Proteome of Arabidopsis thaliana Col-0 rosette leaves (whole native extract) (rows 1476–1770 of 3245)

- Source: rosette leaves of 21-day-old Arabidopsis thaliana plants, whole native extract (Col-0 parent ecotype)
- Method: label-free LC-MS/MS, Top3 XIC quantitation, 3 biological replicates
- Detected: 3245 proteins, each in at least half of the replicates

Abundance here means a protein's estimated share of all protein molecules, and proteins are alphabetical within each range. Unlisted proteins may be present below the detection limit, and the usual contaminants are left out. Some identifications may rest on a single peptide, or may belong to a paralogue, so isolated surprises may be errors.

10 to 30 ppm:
Gene	Accession	Name
4CL1	Q42524	4-coumarate--CoA ligase 1
AAE15	Q8W471	Long-chain-fatty-acid--[acyl-carrier-protein] ligase AEE15, chloroplastic
ABCF3	Q8H0V6	ABC transporter F family member 3
ABCI8	Q9ZS97	Iron-sulfur cluster assembly SufBD family protein ABCI8, chloroplastic
ACBP4	Q9MA55	Acyl-CoA-binding domain-containing protein 4
ACLA-3	O80526	ATP-citrate synthase alpha chain protein 3
ACLB-2	Q9FGX1	ATP-citrate synthase beta chain protein 2
ADNT1	O04619	Mitochondrial adenine nucleotide transporter ADNT1
AGO4	Q9ZVD5	Protein argonaute 4
AKR4C10	Q84TF0	Aldo-keto reductase family 4 member C10
ALDH3I1	Q8W033	Aldehyde dehydrogenase family 3 member I1, chloroplastic
ALDH7B4	Q9SYG7	Aldehyde dehydrogenase family 7 member B4
ALPHAC-AD	Q8LPK4	AP-2 complex subunit alpha-2
AMI1	Q9FR37	Amidase 1
AOC4	Q93ZC5	Allene oxide cyclase 4, chloroplastic
APK1	Q43295	Adenylyl-sulfate kinase 1, chloroplastic
APS3	O23324	ATP-sulfurylase 3, chloroplastic
ARL8A	Q8VY57	ADP-ribosylation factor-like protein 8a
ASA1	P32068	Anthranilate synthase alpha subunit 1, chloroplastic
ASE2	Q9STG9	Amidophosphoribosyltransferase 2, chloroplastic
At1g04430	Q940J9	Probable methyltransferase PMT8
At1g06550	Q9SHJ8	3-hydroxyisobutyryl-CoA hydrolase-like protein 5
At1g07440	P0DKI3	Tropinone reductase homolog At1g07440
At1g14650	Q8RXF1	Probable splicing factor 3A subunit 1
At1g16350	Q9SA34	Inosine-5'-monophosphate dehydrogenase 2
At1g33040	Q8LGC6	Nascent polypeptide-associated complex subunit alpha-like protein 5
At1g52740	Q9C944	Probable histone H2A variant 3
At1g54220	Q5M729	Dihydrolipoyllysine-residue acetyltransferase component 3 of pyruvate dehydrogenase complex, mitochondrial
At1g60420	O80763	Probable nucleoredoxin 1
At1g64710	Q8VZ49	Alcohol dehydrogenase-like 4
At1g65010	F4I8B9	Putative WEB family protein At1g65010, chloroplastic
At2g18110	Q9SI20	Elongation factor 1-delta 2
At2g20490	Q93XX8	H/ACA ribonucleoprotein complex subunit 3-like protein
At2g26730	O48788	Probable inactive receptor kinase At2g26730
At2g42690	Q9SJI7	Phospholipase A1-IIdelta
At2g44050	O80575	6,7-dimethyl-8-ribityllumazine synthase, chloroplastic
At2g47380	O22912	Probable cytochrome c oxidase subunit 5C-1
At2g47690	O82238	NADH dehydrogenase [ubiquinone] iron-sulfur protein 5-A
At3g02880	Q9M8T0	Probable inactive receptor kinase At3g02880
At3g03070	Q9M9M6	NADH dehydrogenase [ubiquinone] iron-sulfur protein 6, mitochondrial
At3g03980	Q9SQR4	NADPH-dependent aldehyde reductase-like protein, chloroplastic
At3g06035	Q84MC0	Uncharacterized GPI-anchored protein At3g06035
At3g15020	Q9LKA3	Malate dehydrogenase 2, mitochondrial
At3g15980	Q8L828	Coatomer subunit beta'-3
At3g58180	Q94JW0	Deoxyhypusine hydroxylase
At4g12980	Q9SV71	Cytochrome b561 and DOMON domain-containing protein At4g12980
At4g26390	O65595	Probable pyruvate kinase, cytosolic isozyme
At4g33760	F4JJT9	Aspartate--tRNA ligase, chloroplastic/mitochondrial
At4g34730	O65693	Probable ribosome-binding factor A, chloroplastic
At5g02940	Q8VZM7	Putative ion channel POLLUX-like 1
At5g08180	Q9LEY9	H/ACA ribonucleoprotein complex subunit 2-like protein
At5g16590	Q9FMD7	Probable inactive receptor kinase At5g16590
At5g19240	Q84VZ5	Uncharacterized GPI-anchored protein At5g19240
At5g22620	Q9FNJ9	Probable 2-carboxy-D-arabinitol-1-phosphatase
At5g27450	P46086	Mevalonate kinase
At5g37970	Q9FKD0	Probable S-adenosylmethionine-dependent methyltransferase At5g37970
At5g42850	Q9FMN4	Thioredoxin-like protein Clot
At5g47540	Q9FGK3	Putative MO25-like protein At5g47540
At5g64460	Q9FGF0	Phosphoglycerate mutase-like protein 1
ATJ2	P42825	Chaperone protein dnaJ 2
ATR1	Q9SB48	NADPH--cytochrome P450 reductase 1
ATR2	Q9SUM3	NADPH--cytochrome P450 reductase 2
ATTI3	O22867	Defensin-like protein 194
AXS1	Q9ZUY6	UDP-D-apiose/UDP-D-xylose synthase 1
BASS2	Q1EBV7	Sodium/pyruvate cotransporter BASS2, chloroplastic
BOB1	Q9LV09	Protein BOBBER 1
BOLA1	Q682I1	Protein BOLA1, chloroplastic
BXL6	Q9LXA8	Probable beta-D-xylosidase 6
CAND1	Q8L5Y6	Cullin-associated NEDD8-dissociated protein 1
CDC5	P92948	Cell division cycle 5-like protein
CER2	Q39048	Protein ECERIFERUM 2
CHUP1	Q9LI74	Protein CHUP1, chloroplastic
CITRX	Q9M7X9	Thioredoxin-like protein CITRX, chloroplastic
COAD	Q9ZPV8	Phosphopantetheine adenylyltransferase
CPK5	Q38871	Calcium-dependent protein kinase 5
CRR6	O82258	Protein CHLORORESPIRATORY REDUCTION 6, chloroplastic
CSE	Q9C942	Caffeoylshikimate esterase
CTPA2	O23614	Carboxyl-terminal-processing peptidase 2, chloroplastic
CUL1	Q94AH6	Cullin-1
CYP19-4	Q8LDP4	Peptidyl-prolyl cis-trans isomerase CYP19-4
CYP26-2	F4HTT6	Peptidyl-prolyl cis-trans isomerase CYP26-2, chloroplastic
CYP71B7	Q96514	Cytochrome P450 71B7
CYP83B1	O65782	Cytochrome P450 83B1
CYT1	O22287	Mannose-1-phosphate guanylyltransferase 1
DAAT	Q8L493	D-amino-acid transaminase, chloroplastic
DHAR2	Q9FRL8	Glutathione S-transferase DHAR2
DJ1B	Q9MAH3	Protein DJ-1 homolog B
DLD	Q94AX4	D-lactate dehydrogenase [cytochrome], mitochondrial
DRG3	Q9SVA6	Developmentally-regulated G-protein 3
DRP3B	Q8LFT2	Dynamin-related protein 3B
EIF(ISO)4G2	O82233	Eukaryotic translation initiation factor isoform 4G-2
EIF6-2	Q9M060	Eukaryotic translation initiation factor 6-2
EMB2369	Q9XEA0	Leucine--tRNA ligase, chloroplastic/mitochondrial
EMB2731	Q9FG71	ER membrane protein complex subunit 8/9 homolog
EMB2768	Q9M876	Tyrosine--tRNA ligase, chloroplastic/mitochondrial
ENODL17	Q39131	Early nodulin-like protein 17
EPSIN2	Q67YI9	Clathrin interactor EPSIN 2
ESP	Q8RY71	N-(sulfonatooxy)alkenimidothioic acid sulfate-lyase (epithionitrile-forming)
F3H	Q9S818	Naringenin,2-oxoglutarate 3-dioxygenase
FAH	Q8RW90	Fumarylacetoacetase
FD2	P16972	Ferredoxin-2, chloroplastic
FDH	Q570B4	3-ketoacyl-CoA synthase 10
FER4	Q9S756	Ferritin-4, chloroplastic
FLA13	Q9FFH6	Fasciclin-like arabinogalactan protein 13
FLA7	Q9SJ81	Fasciclin-like arabinogalactan protein 7
FLS1	Q96330	Flavonol synthase/flavanone 3-hydroxylase
FSD2	Q9LU64	Superoxide dismutase [Fe] 2, chloroplastic
FTSHI5	F4J3N2	Probable inactive ATP-dependent zinc metalloprotease FTSHI 5, chloroplastic
FUM2	Q9FI53	Fumarate hydratase 2
GAE6	Q9LIS3	UDP-glucuronate 4-epimerase 6
GAPCP1	Q9SAJ6	Glyceraldehyde-3-phosphate dehydrogenase GAPCP1, chloroplastic
GASA1	P46689	Gibberellin-regulated protein 1
GAUT1	Q9LE59	Polygalacturonate 4-alpha-galacturonosyltransferase
GC1	Q9SJU9	Epimerase family protein SDR39U1 homolog, chloroplastic
GC5	Q0WVL7	Golgin candidate 5
GDH2	Q38946	Glutamate dehydrogenase 2
GER2	Q9LMU0	Putative GDP-L-fucose synthase 2
GGAT2	Q9S7E9	Glutamate--glyoxylate aminotransferase 2
GGR	Q39108	Heterodimeric geranylgeranyl pyrophosphate synthase small subunit, chloroplastic
GLL23	Q8W4H8	Inactive GDSL esterase/lipase-like protein 23
GLN1-1	Q56WN1	Glutamine synthetase cytosolic isozyme 1-1
GLPK	Q9M8L4	Glycerol kinase
GLTP1	O22797	Glycolipid transfer protein 1
GLY3	Q9C8L4	Persulfide dioxygenase ETHE1 homolog, mitochondrial
GPP2	Q8VZP1	(DL)-glycerol-3-phosphatase 2
GRXC1	Q8L8T2	Glutaredoxin-C1
GSTU13	Q9FUS6	Glutathione S-transferase U13
GSTU27	Q9LZG7	Glutathione S-transferase U27
GUN4	Q9LX31	Tetrapyrrole-binding protein, chloroplastic
HAT	Q9M2N5	Zinc finger BED domain-containing protein DAYSLEEPER
HCAR	Q8GS60	7-hydroxymethyl chlorophyll a reductase, chloroplastic
HEMA1	P42804	Glutamyl-tRNA reductase 1, chloroplastic
HIR3	Q9SRH6	Hypersensitive-induced response protein 3
HIR4	Q9FHM7	Hypersensitive-induced response protein 4
HMGB4	Q42344	High mobility group B protein 4
HP30-2	Q9FLT9	Chloroplastic import inner membrane translocase subunit HP30-2
HSP70-14	Q9S7C0	Heat shock 70 kDa protein 14
HSP90-6	F4JFN3	Heat shock protein 90-6, mitochondrial
IMPA4	O80480	Importin subunit alpha-4
IPP2	Q42553	Isopentenyl-diphosphate Delta-isomerase II, chloroplastic
IPS1	P42801	Inositol-3-phosphate synthase isozyme 1
JAL35	O04309	Jacalin-related lectin 35
JMJ30	Q8RWR1	Lysine-specific demethylase JMJ30
KCR1	Q8L9C4	Very-long-chain 3-oxoacyl-CoA reductase 1
KEA2	O65272	K(+) efflux antiporter 2, chloroplastic
KOR	Q38890	Endoglucanase 25
LACS1	O22898	Long chain acyl-CoA synthetase 1
LAP2	Q944P7	Leucine aminopeptidase 2, chloroplastic
LLP	Q9LZF5	Lectin-like protein
LPA1	Q9SRY4	Protein LOW PSII ACCUMULATION 1, chloroplastic
LPA2	F4KDA6	Protein LPA2
LPA3	Q8H0W0	Protein LPA3
LPAT2	Q8LG50	1-acyl-sn-glycerol-3-phosphate acyltransferase 2
LRR-RLK	C0LGN2	Probable leucine-rich repeat receptor-like serine/threonine-protein kinase At3g14840
LSM4	F4K4E3	Sm-like protein LSM4
LSMT-L	Q9XI84	[Fructose-bisphosphate aldolase]-lysine N-methyltransferase, chloroplastic
LTA3	Q0WQF7	Dihydrolipoyllysine-residue acetyltransferase component 1 of pyruvate dehydrogenase complex, mitochondrial
LTO1	Q8L540	Thiol-disulfide oxidoreductase LTO1
LYSA1	Q949X7	Diaminopimelate decarboxylase 1, chloroplastic
MAM3	Q9FN52	Methylthioalkylmalate synthase 3, chloroplastic
MBF1A	Q9SJI8	Multiprotein-bridging factor 1a
MKK2	Q9S7U9	Mitogen-activated protein kinase kinase 2
MOS11	Q9LZ08	Protein MODIFIER OF SNC1 11
MRL1	Q0WLC6	Pentatricopeptide repeat-containing protein MRL1, chloroplastic
MVD1	O23722	Diphosphomevalonate decarboxylase MVD1, peroxisomal
NAP1;3	Q94K07	Nucleosome assembly protein 1;3
ndhE	P26289	NAD(P)H-quinone oxidoreductase subunit 4L, chloroplastic
ndhJ	P56754	NAD(P)H-quinone oxidoreductase subunit J, chloroplastic
ndhK	P56756	NAD(P)H-quinone oxidoreductase subunit K, chloroplastic
NFS2	Q93WX6	Cysteine desulfurase 1, chloroplastic
NFYC9	Q8L4B2	Nuclear transcription factor Y subunit C-9
NIFS1	O49543	Cysteine desulfurase, mitochondrial
NMT1	Q9LTR9	Glycylpeptide N-tetradecanoyltransferase 1
NMT3	Q9C6B9	Phosphoethanolamine N-methyltransferase 3
NOP5-2	Q9MAB3	Probable nucleolar protein 5-2
NSP1	Q9SDM9	Thiohydroximate-O-sulfate sulfur/sulfate-lyase (nitrile-forming) NSP1
NUA	A4GSN8	Nuclear-pore anchor
NUP50A	Q9C829	Nuclear pore complex protein NUP50A
OEP24B	Q8H0Y1	Outer envelope pore protein 24B, chloroplastic
OEP64	Q9LVH5	Outer envelope protein 64, chloroplastic
OEP80	Q9C5J8	Outer envelope protein 80, chloroplastic
ORP3C	Q93Y40	Oxysterol-binding protein-related protein 3C
OST1B	Q9ZUA0	Dolichyl-diphosphooligosaccharide--protein glycosyltransferase subunit 1B
OST3B	Q9SYB5	Probable dolichyl-diphosphooligosaccharide--protein glycosyltransferase subunit 3B
OVA7	Q8RWT8	Serine--tRNA ligase, chloroplastic/mitochondrial
OVA9	Q8W4F3	Glutamine--tRNA ligase, cytoplasmic
P5CSA	P54887	Delta-1-pyrroline-5-carboxylate synthase A
P80828	P80828	54 kDa cell wall protein
PAD1	P30186	Proteasome subunit alpha type-7-A
PAE12	Q9SFF6	Pectin acetylesterase 12
PAL1	P35510	Phenylalanine ammonia-lyase 1
PANK2	Q8L5Y9	Pantothenate kinase 2
PDCB4	Q93V72	PLASMODESMATA CALLOSE-BINDING PROTEIN 4
PDF2.2	Q39182	Defensin-like protein 2
PFD2	Q9LJ98	Prefoldin subunit 2
PFP-ALPHA2	Q9C9K3	Pyrophosphate--fructose 6-phosphate 1-phosphotransferase subunit alpha 2
PGDH3	Q9LT69	D-3-phosphoglycerate dehydrogenase 3, chloroplastic
PHB1	O49460	Prohibitin-1, mitochondrial
PHOS34	Q8L4N1	Universal stress protein PHOS34
PIP	P93732	Proline iminopeptidase
PIP1-2	Q06611	Aquaporin PIP1-2
PIP1-5	Q8LAA6	Probable aquaporin PIP1-5
PIP1.4	Q39196	Probable aquaporin PIP1-4
PLC2	Q39033	Phosphoinositide phospholipase C 2
PLDDELTA	Q9C5Y0	Phospholipase D delta
PNSB4	Q8RXS1	Photosynthetic NDH subunit of subcomplex B 4, chloroplastic
PP2A4	P48578	Serine/threonine-protein phosphatase PP2A-4 catalytic subunit
PPA1	Q93V56	Soluble inorganic pyrophosphatase 1
PPD2	Q8VY52	PsbP domain-containing protein 2, chloroplastic
PPH1	P49599	Protein phosphatase 2C 57
PRF3	Q9FE63	Profilin-3
PRFB1	Q9LVY0	Peptide chain release factor PrfB1, chloroplastic
PRMT14	A3KPF2	Probable histone-arginine methyltransferase 1.4
PRP19B	O22785	Pre-mRNA-processing factor 19 homolog 2
PSA2	O64750	Protein PHOTOSYSTEM I ASSEMBLY 2, chloroplastic
PSL5	Q9FN05	Probable glucan 1,3-alpha-glucosidase
PTAC10	F4JF21	Protein PLASTID TRANSCRIPTIONALLY ACTIVE 10
PTAC14	Q84JF5	Protein PLASTID TRANSCRIPTIONALLY ACTIVE 14
PTAC2	Q9S7Q2	Pentatricopeptide repeat-containing protein At1g74850, chloroplastic
PUMP5	Q9SJY5	Mitochondrial uncoupling protein 5
PUR7	P38025	Phosphoribosylaminoimidazole-succinocarboxamide synthase, chloroplastic
PVA11	Q8VZ95	Vesicle-associated protein 1-1
PYD1	Q9LVI9	Dihydropyrimidine dehydrogenase (NADP(+)), chloroplastic
PYL1	Q8VZS8	Abscisic acid receptor PYL1
PYR4	O04904	Dihydroorotase, mitochondrial
RABA2A	O04486	Ras-related protein RABA2a
RABA4B	Q9SMQ6	Ras-related protein RABA4b
RABD2C	Q9SEH3	Ras-related protein RABD2c
RABH1B	O80501	Ras-related protein RABH1b
RACK1B	Q9C4Z6	Small ribosomal subunit protein RACK1y
RAD23C	Q84L31	Ubiquitin receptor RAD23c
RAD52-2	Q9FIJ4	DNA repair RAD52-like protein 2, chloroplastic
RBP45A	Q9FPJ8	Polyadenylate-binding protein RBP45A
RBP47A	F4I3B3	Polyadenylate-binding protein RBP47A
RDL2	Q9LT77	Probable cysteine protease RDL2
RGP5	Q9FFD2	Probable UDP-arabinopyranose mutase 5
RIBA1	P47924	Bifunctional riboflavin biosynthesis protein RIBA 1, chloroplastic
RNC1	Q9SZV0	Ribonuclease III domain-containing protein RNC1, chloroplastic
RNP1	Q8W034	Heterogeneous nuclear ribonucleoprotein 1
RPL14A	Q9SIM4	Large ribosomal subunit protein eL14z
rpl22	P56795	Large ribosomal subunit protein uL22c
RPL24A	Q42347	Large ribosomal subunit protein eL24z
RPL34C	Q9LJW6	Large ribosomal subunit protein eL34x
rpoC2	P56764	DNA-directed RNA polymerase subunit beta''
RPP3B	Q9LVC9	Large ribosomal subunit protein P3y
RPS21B	Q9M337	Small ribosomal subunit protein eS21z
RPS3C	Q9FJA6	Small ribosomal subunit protein uS3x
RPS4B	P49204	Small ribosomal subunit protein eS4y
S-ACP-DES5	Q9M879	Stearoyl-[acyl-carrier-protein] 9-desaturase 5, chloroplastic
SAMC1	Q94AG6	S-adenosylmethionine carrier 1, chloroplastic/mitochondrial
SAR1A	O04834	Small COPII coat GTPase SAR1A
SCAMP3	Q9M5P2	Secretory carrier-associated membrane protein 3
SCY1	Q38885	Preprotein translocase subunit SCY1, chloroplastic
SDH6	Q941A6	Succinate dehydrogenase subunit 6, mitochondrial
SEC24B	Q9M291	Protein transport protein SEC24 B
SEOA	Q93XX2	Protein SIEVE ELEMENT OCCLUSION A
SG1	Q9LS48	protein SLOW GREEN 1, chloroplastic
SKL2	O82290	Probable inactive shikimate kinase like 2, chloroplastic
SKP1A	Q39255	SKP1-like protein 1A
SPPA	Q9C9C0	Serine protease SPPA, chloroplastic
SQD1	O48917	UDP-sulfoquinovose synthase, chloroplastic
SR1IP1	Q66GP0	BTB/POZ domain-containing protein SR1IP1
STR2	Q24JL3	Thiosulfate/3-mercaptopyruvate sulfurtransferase 2
SYCO	F4IPY2	Cysteine--tRNA ligase, chloroplastic/mitochondrial
SYNO	O48593	Asparagine--tRNA ligase, chloroplastic/mitochondrial
SYP121	Q9ZSD4	Syntaxin-121
SYP132	Q8VZU2	Syntaxin-132
TAT	Q9LVY1	Tyrosine aminotransferase
TGD2	Q9LTR2	Protein TRIGALACTOSYLDIACYLGLYCEROL 2, chloroplastic
TIC56	Q7Y1W1	Protein TIC 56, chloroplastic
TIM8	Q9XGY4	Mitochondrial import inner membrane translocase subunit TIM8
TIR	Q9SSN3	Toll/interleukin-1 receptor-like protein
TUBB7	P29515	Tubulin beta-7 chain
TUBB9	P29517	Tubulin beta-9 chain
UAH	Q8VXY9	Ureidoglycolate hydrolase
UBC36	Q9FZ48	Ubiquitin-conjugating enzyme E2 36
UBC9	P35132	SUMO-conjugating enzyme UBC9
UBP12	Q9FPT1	Ubiquitin C-terminal hydrolase 12
UBP14	Q8L6Y1	Ubiquitin carboxyl-terminal hydrolase 14
UEV1C	Q9SJ44	Ubiquitin-conjugating enzyme E2 variant 1C
UGE1	Q42605	Bifunctional UDP-glucose 4-epimerase and UDP-xylose 4-epimerase 1
UGT72B1	Q9M156	UDP-glycosyltransferase 72B1
UGT78D1	Q9S9P6	Flavonol-3-O-rhamnosyltransferase
UGT78D2	Q9LFJ8	Flavonol 3-O-glucosyltransferase
UPL2	Q8H0T4	E3 ubiquitin-protein ligase UPL2
UREG	O64700	Urease accessory protein G
USP	Q9C5I1	UDP-sugar pyrophosphorylase
UVR8	Q9FN03	Ultraviolet-B receptor UVR8
UXS3	Q9FIE8	UDP-glucuronic acid decarboxylase 3
UXS4	Q8S8T4	UDP-glucuronic acid decarboxylase 4
VHA-G2	O82629	V-type proton ATPase subunit G2
VPS29	Q9STT2	Vacuolar protein sorting-associated protein 29
VSR4	Q56ZQ3	Vacuolar-sorting receptor 4
WDL2	Q9ASW8	Protein WVD2-like 2
WHY3	Q66GR6	Single-stranded DNA-binding protein WHY3, chloroplastic